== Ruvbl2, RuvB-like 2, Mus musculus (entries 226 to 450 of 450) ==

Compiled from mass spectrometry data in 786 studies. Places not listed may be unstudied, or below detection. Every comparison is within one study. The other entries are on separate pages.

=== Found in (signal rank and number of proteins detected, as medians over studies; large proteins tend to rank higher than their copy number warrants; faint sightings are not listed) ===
- cultured hippocampal neurons; #1000 of 4400 (1 study)
- oocytes and preimplantation embryos; #810 of 2600 (1 study)
- prefrontal cortex; #1200 of 5600 (4 studies, 880 to 1600)
- TtT/GF cells; #720 of 2000 (1 study)
- dendritic cells; #380 of 560 (1 study)
- gastric epithelial cells; #1100 of 4400 (1 study)
- colon enterocytes; #640 of 1500 (1 study)
- 1-cell embryo; #740 of 2000 (2 studies, 560 to 920)
- 2-cell embryo; #710 of 1800 (2 studies, 540 to 880)
- kidney abscess (Mus musculus with Staphylococcus aureus); #760 of 2100 (1 study)
- subcutaneous adipose tissue; #1300 of 6200 (2 studies, 850 to 1800)
- cortical projection neurons; #630 of 1400 (1 study)
- pulmonary artery smooth muscle cells; #790 of 2200 (1 study)
- jejunum; #1200 of 5400 (3 studies, 810 to 2500)
- colon tuft cells; #480 of 830 (1 study)
- small intestine epithelium; #1100 of 4200 (2 studies, 850 to 1400)
- monocytic MDSCs; #730 of 1900 (1 study)
- back skin; #1000 of 3600 (1 study)
- C2C12 myotubes; #1100 of 3700 (4 studies, 950 to 2000)
- brain endothelial cells; #1200 of 4300 (5 studies, 760 to 1400)
- hepatocytes; #1200 of 4900 (4 studies, 640 to 1700)
- striatum; #1300 of 5700 (7 studies, 920 to 2400)
- brainstem; #1300 of 5000 (2 studies, 960 to 1600)
- cerebellum; #1400 of 5700 (8 studies, middle half 980 to 1600)
- dorsal root ganglion; #1600 of 7900 (3 studies, 1300 to 1700)
- stomach; #1600 of 7700 (3 studies, 1500 to 1600)
- MIN6 cells; #1400 of 5600 (2 studies, 920 to 1800)
- left atrium; #1300 of 5300 (2 studies, 1200 to 1500)
- heart left ventricle; #1200 of 4600 (4 studies, 750 to 1800)
- frontal cortex; #1400 of 5400 (2 studies, 1300 to 1400)
- olfactory bulb; #1100 of 3600 (3 studies, 610 to 1500)
- right atrium; #1400 of 5500 (2 studies, 1200 to 1500)
- quadriceps muscle; #1200 of 4200 (2 studies, 840 to 1600)
- abscess interface (Mus musculus with Staphylococcus aureus); #870 of 2200 (1 study)
- GT1-7 cells; #1100 of 3700 (1 study)
- thalamus; #1800 of 8800 (1 study)
- submandibular gland; #1200 of 3900 (1 study)
- bone marrow-derived dendritic cells (Mus musculus with Murine coronavirus); #950 of 2600 (1 study)
- hypothalamus; #1500 of 6000 (7 studies, 1100 to 1800)
- gonadal adipose tissue; #1500 of 6400 (1 study)
- small intestine; #1500 of 6000 (2 studies, 1200 to 1800)
- peripheral nerve; #1000 of 2900 (1 study)
- bone marrow-derived dendritic cells; #1000 of 2900 (2 studies, 970 to 1100)
- epididymal white adipose tissue; #1300 of 4800 (5 studies, 1200 to 2000)
- subcutaneous white adipose tissue; #1500 of 6100 (3 studies, 1500 to 2100)
- Paneth cells; #1300 of 4600 (1 study)
- brain; #1400 of 5100 (41 studies, middle half 1100 to 1700)
- C2C12 myoblasts; #820 of 1700 (1 study)
- metaphase II oocytes; #800 of 1600 (1 study)
- dentate gyrus; #1200 of 3800 (2 studies, 1000 to 1400)
- kidney; #1500 of 5200 (23 studies, middle half 1100 to 1800)
- Hoxb8-derived neutrophils; #1300 of 3900 (1 study)
- cardiac endothelial cells; #930 of 2100 (1 study)
- dentate gyrus granule cell layer; #1200 of 3700 (1 study)
- Purkinje cells; #1100 of 2600 (1 study)
- trachea; #740 of 1300 (1 study)
- 3T3-L1 adipocytes; #1100 of 3000 (1 study)
- skin; #1100 of 2600 (4 studies, 970 to 1200)
- Paneth cells (Mus musculus with Salmonella enterica); #1400 of 4600 (1 study)
- corpus callosum; #1500 of 5100 (2 studies, 1300 to 1700)
- brown adipose tissue; #1400 of 4700 (8 studies, middle half 1100 to 1900)
- ventral tegmental area; #1200 of 3200 (1 study)
- cornea; #720 of 1100 (1 study)
- ear dermis; #950 of 2000 (1 study)
- colon; #1200 of 3300 (12 studies, middle half 1100 to 1400)
- cardiomyocytes; #1600 of 5800 (2 studies, 1600 to 1700)
- intestine; #1900 of 7600 (3 studies, 1500 to 2800)
- forepaw; #1300 of 3500 (1 study)
- hippocampus; #1500 of 4400 (38 studies, middle half 1200 to 1700)
- tibialis anterior muscle; #1200 of 3000 (1 study)
- muscle; #1300 of 3500 (2 studies, 950 to 1700)
- back skin dermis; #970 of 1900 (1 study)
- liver; #1600 of 5100 (76 studies, middle half 1300 to 1900)
- adipose tissue; #1800 of 6500 (1 study)
- right ventricle; #1600 of 4800 (4 studies, 820 to 2000)
- circle of Willis; #1500 of 4000 (1 study)
- cerebral cortex; #1600 of 5000 (13 studies, middle half 1400 to 2200)
- superior mesenteric artery; #1100 of 2400 (1 study)
- left ventricle; #1600 of 4700 (6 studies, 840 to 2300)
- aortic root; #1200 of 2400 (1 study)
- colonic mucus; #920 of 1500 (1 study)
- aorta; #1500 of 4000 (4 studies, 1200 to 1600)
- kidney (Mus musculus with Mouse kidney parvovirus); #1100 of 2100 (1 study)
- gonadal white adipocytes; #2200 of 7600 (1 study)
- hippocampal CA pyramidal cell layer; #1600 of 3800 (1 study)
- cecum; #1700 of 4200 (1 study)
- soleus muscle; #1800 of 4900 (4 studies, 600 to 2200)
- pancreas; #2300 of 7400 (2 studies, 2000 to 2500)
- kidney cortex; #1100 of 1800 (1 study)
- primary hepatocytes; #1900 of 4900 (2 studies, 1700 to 2000)
- triceps brachii muscle; #1200 of 2000 (1 study)
- cortex; #1700 of 4200 (3 studies, 1600 to 3200)
- skeletal muscle; #1700 of 3800 (9 studies, middle half 1500 to 1800)
- heart; #1800 of 4400 (25 studies, middle half 1300 to 2100)
- liver-recruited macrophages; #1900 of 4600 (1 study)
- synovial fluid; #1300 of 2000 (1 study)
- blood plasma; #1400 of 2400 (1 study)
- kidney tubules; #2300 of 6100 (2 studies, 2200 to 2400)
- prostate; #1600 of 3100 (2 studies)
- spinal cord; #1800 of 3400 (4 studies, 1400 to 2000)
- sperm; #2100 of 4600 (2 studies, 1900 to 2300)
- mixed forebrain culture; #1800 of 3300 (1 study)
- bone marrow-derived macrophages (Mus musculus with Mycobacterium avium); #1500 of 2100 (1 study)
- cerebrospinal fluid; #1700 of 2800 (1 study)
- saliva; #1700 of 2700 (1 study)
- gastrocnemius muscle; #2000 of 3800 (4 studies, 1200 to 2300)
- heart infarct border zone; #1800 of 2900 (1 study)
- tendon; #2500 of 3600 (1 study)

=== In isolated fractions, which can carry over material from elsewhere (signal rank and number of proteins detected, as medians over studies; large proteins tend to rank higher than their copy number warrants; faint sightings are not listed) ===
- C2C12 cells, nucleus; #110 of 5800 (1 study)
- brain, pericentric heterochromatin; #88 of 2800 (1 study)
- embryonic fibroblasts, chromatin gradient fraction 2; #75 of 1900 (1 study)
- pluripotent stem cells, chromatin; #150 of 5600 (1 study)
- embryonic stem cells, nuclear extract; #120 of 3200 (2 studies, 110 to 140)
- liver, pericentric heterochromatin; #110 of 2100 (1 study)
- liver, nucleus; #140 of 2800 (1 study)
- Engelbreth-Holm-Swarm sarcoma, extracellular matrix; #120 of 1600 (1 study)
- epiblast stem cells, chromatin; #200 of 4000 (1 study)
- early differentiated embryonic stem cells, chromatin; #210 of 4200 (1 study)
- SCLC cells, extracellular vesicles; #160 of 2300 (1 study)
- forebrain excitatory neurons, nucleus; #160 of 2100 (1 study)
- stem cells, chromatin; #230 of 4300 (1 study)
- 4T1 cells, small extracellular vesicles; #210 of 3300 (2 studies, 120 to 300)
- embryonic stem cells, acid-extracted histones; #61 of 260 (1 study)
- testis, 80S ribosomes; #140 of 1400 (1 study)
- embryonic stem cells, chromatin; #230 of 3400 (6 studies, 120 to 640)
- embryonic fibroblasts, chromatin gradient fraction 3; #140 of 990 (1 study)
- pachytene/diplotene/diakinesis spermatocytes, chromatin; #200 of 2000 (1 study)
- embryonic stem cells, cytosol; #280 of 3300 (1 study)
- embryonic stem cells, mitotic chromosomes; #270 of 3100 (1 study)
- brain, nucleus; #270 of 3100 (1 study)
- bone marrow, cytoplasm; #440 of 7300 (1 study)
- E0771 LM2 cells, plasma membrane; #300 of 3300 (1 study)
- embryonic stem cells, ribosome pellet; #150 of 730 (1 study)
- neocortex, 80S ribosomes; #270 of 2200 (1 study)
- embryonic stem cells, nucleus; #370 of 4200 (3 studies, 190 to 400)
- small intestinal epithelial cells, cytosol; #410 of 4900 (1 study)
- embryonic fibroblasts, chromatin gradient fraction 4; #250 of 1900 (1 study)
- MH-S cells, extracellular vesicles; #380 of 4300 (1 study)
- embryonic stem cells, ribosome-associated proteins; #160 of 730 (1 study)
- retina outer nuclear layer, outer nuclear layer; #360 of 3200 (1 study)
- RAW264.7 cells, extracellular vesicles; #200 of 930 (1 study)
- pancreas, soluble fraction; #420 of 4000 (1 study)
- J774 macrophages, light membranes; #410 of 3100 (1 study)
- mesothelial cells, cytosol; #540 of 4200 (1 study)
- bone marrow neutrophils, neutrophil extracellular traps; #570 of 4600 (1 study)
- bone marrow c-Kit+ cells, culture medium; #280 of 1000 (1 study)
- small intestinal epithelial cells, membranes; #710 of 6400 (1 study)
- neocortex, polysomes; #400 of 2000 (1 study)
- bone marrow neutrophils, neutrophil extracellular traps (Mus musculus with SFTS virus); #610 of 4200 (1 study)
- retina photoreceptor segments, photoreceptor segments; #520 of 3000 (1 study)
- bone marrow, membranes; #930 of 8500 (1 study)
- macrophages, ribosomes; #400 of 1400 (1 study)
- cancer-associated fibroblasts, culture medium; #640 of 3400 (1 study)
- leptotene/zygotene spermatocytes, chromatin; #450 of 1700 (1 study)
- brain microvessels, microvascular fragments; #1100 of 9100 (1 study)
- hepatic stellate cells, cytosol; #630 of 3100 (1 study)
- mesothelial cells, membranes; #870 of 6000 (1 study)
- primary myoblasts, cytoplasm; #710 of 3800 (1 study)
- C2C12 cells, cytoplasm; #960 of 6900 (1 study)
- retina, membranes; #740 of 4200 (1 study)
- embryonic fibroblasts, membranes; #760 of 3700 (1 study)
- T-cell blasts, T-cell immunological synaptosomes; #730 of 3300 (1 study)
- astrocytes, culture medium; #760 of 3400 (1 study)
- embryonic fibroblasts, cytoplasm; #580 of 2000 (1 study)
- hepatic stellate cells, membranes; #850 of 3900 (1 study)
- cerebral cortex, synaptoneurosomes; #1300 of 8600 (1 study)
- pancreatic cancer cells, culture medium; #740 of 2800 (1 study)
- iKras PDAC cells, OOPS organic phase; #740 of 2600 (1 study)
- T-cell blasts, exosomes; #830 of 3100 (1 study)
- brown adipose tissue, mitochondria; #980 of 4300 (1 study)
- heart left ventricle, soluble fraction; #930 of 3800 (1 study)
- 9091 pancreatic cancer cells, culture medium; #810 of 2700 (1 study)
- heart, membranes; #1100 of 4900 (1 study)
- frontal cortex, synaptosomes; #880 of 3000 (1 study)
- liver, cytoplasm; #1300 of 6600 (1 study)
- spinal cord, insoluble fraction; #1000 of 3800 (1 study)
- GT1-7 cells, light organelle pellet; #1000 of 3500 (1 study)
- hippocampus, cytosol; #1600 of 7800 (1 study)
- cortical neuron soma, soma; #1300 of 5800 (1 study)
- liver, post-nuclear supernatant; #1100 of 3800 (1 study)
- lung, nuclear extract; #1600 of 7400 (1 study)
- brain endothelial cells, extracellular vesicles; #1300 of 4900 (1 study)
- gastrocnemius muscle, soluble fraction; #1300 of 4300 (1 study)
- hippocampus, synaptosomes; #1400 of 4800 (1 study)
- cerebral cortex, cytosol; #2000 of 8200 (1 study)

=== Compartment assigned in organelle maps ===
- nucleus; liver, RAW264.7 cells

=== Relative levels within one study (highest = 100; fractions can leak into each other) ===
- thymus 100, spleen 69, lung 24
- microglia 100, BV-2 cells 63, cultured microglia 42
- bone marrow 100, spleen 79, large intestine 56, small intestine 54, down to heart 37
- fractions of neural stem cells: nucleus 100, cytosol 71, whole 45
- fractions of 4T1 cells: 2800 g pellet 100, small extracellular vesicles 65, large extracellular vesicles 58, blebbisomes 28, down to motile vesicles 3

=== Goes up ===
- TLR9 ligand added vs none, in wild-type B cells stimulated with anti-IgM and anti-CD40, in splenic CD23+ B cells from mice, purified and stimulated in vitro: 1.4-fold (n=4)
- TLR9 ligand added vs none, in Rock1 knockout B cells stimulated with anti-IgM and anti-CD40, in splenic CD23+ B cells from mice, purified and stimulated in vitro: 1.4-fold (n=4)
- sorafenib vs DMSO, in C2C12 mouse myotubes: 1.6-fold (n=3)
- DSS colitis day 80 vs healthy, in decellularized extracellular matrix of colon from mice: 1.7-fold (n=5)
- day 3 vs day 0 of reprogramming, wild-type, in mouse embryonic fibroblasts and early iPSC colonies during reprogramming with Yamanaka factors: 1.8-fold (n=3)
- day 3 vs day 0 of reprogramming, CYLD-deficient, in mouse embryonic fibroblasts and early iPSC colonies during reprogramming with Yamanaka factors: 1.6-fold (n=3)
- unilateral ureteral obstruction vs sham operation, in kidney of adult mice: 5.8-fold (n=5)
- MYC-driven hepatocellular carcinoma (MYC on) vs normal liver (MYC off), in liver of LAP-tTA/tetO-MYC mice: 2.2-fold (n=9)
- hepatocyte-specific Atg7 knockout vs control, in cytoplasmic fraction of livers from 3-month-old C57BL/6 mice: 1.7-fold
- 4F mini-oocytes (day 21) vs in vivo fully grown oocytes, in oocyte-like cells (mini-oocytes) induced in culture from mouse embryonic stem cells vs fully grown oocytes collected from ovaries of mice: 1.6-fold (n=3)
- 24 h 2D culture of primary hepatocytes vs whole liver, in primary hepatocytes isolated from liver of adult male C57BL/6NTac mice and 2D-cultured vs liver of adult male C57BL/6NTac mice: 6.7-fold (n=8)

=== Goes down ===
- Compound 27 Elovl1 inhibitor (7 days) vs vehicle, in membrane fraction of bone marrow cells from INR leukemic mice co-cultured with bone marrow endothelial cells: 2.2-fold (n=3)
- 4 weeks vs 1 week of age, in brain of C57BL/6J mice: 1.7-fold (n=9)
- C. rodentium-attached vs non-attached cells, wild-type infection at 6 dpi, in EpCAM+ colonic epithelial cells sorted from distal colon of C57BL/6 mice: 1.5-fold (n=3)
- day 4 neutrophils vs day 0 progenitors, control cells, in neutrophils differentiated from mouse Hoxb8 cells for 4 days vs mouse Hoxb8 cell-derived progenitors, before differentiation: 1.7-fold (n=3)
- high-fat diet-induced obesity vs chow-fed control, in inguinal white adipose tissue of adult male C57BL/6J mice: 1.7-fold (n=5)
- 4 weeks vs 1 week of age, in kidney of C57BL/6J mice: 1.8-fold (n=10)
- DEN-induced tumor vs saline-treated liver, in mitochondria isolated from liver of adult C3H/HeJ mice: 5.1-fold (n=8)
- DEN-induced tumor vs nontumor tissue of DEN-treated mice, in mitochondria isolated from liver of adult C3H/HeJ mice: 3.8-fold (n=9)
- high-fat diet vs regular chow diet, 6 months, in liver of Ldlr-deficient mice: 2.1-fold (n=6)
- IL-4 vs untreated, in cultured primary mouse mast cells: 1.7-fold (n=4)
- IgE and IL-4 vs untreated, in cultured primary mouse mast cells: 1.9-fold (n=4)
- postnatal day 5 vs day 2, in oocytes isolated from mouse ovaries: 1.6-fold (n=6)
- ERK inhibitor (24 h) vs DMSO, in primary myoblasts isolated from mouse gastrocnemius muscle and expanded in culture: 1.7-fold (n=3)
- NHWD870 (4 mg/kg, 3 weeks) vs untreated, in testis of six-week-old male C57 mice: 1.4-fold (n=3)

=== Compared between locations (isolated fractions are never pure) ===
- MoVes vs small EVs, in extracellular vesicles from mouse 4T1 breast cancer cells: 17-fold lower (n=3)
- MoVes vs large EVs, in extracellular vesicles from mouse 4T1 breast cancer cells: 21-fold lower (n=3)
- brain capillary fraction vs whole brain lysate, in Mus musculus: 2-fold higher (n=4)
- isolated brain endothelial cells vs full brain tissue, in Mus musculus: 3.1-fold higher (n=4)
- kidney vs brain, in Mus musculus: 1.4-fold lower (n=2)
- abscess vs cortex, 10 days post infection, in Mus musculus: 5.2-fold higher (n=2)
- nucleus vs whole cell input, in mouse neural stem cells: 2.3-fold higher (n=4)
- TIS vs parental cell lysate, in Mus musculus T-cell blasts: 2.2-fold lower (n=3)
- exosomes vs parental cell lysate, in Mus musculus T-cell blasts: 1.9-fold lower (n=3)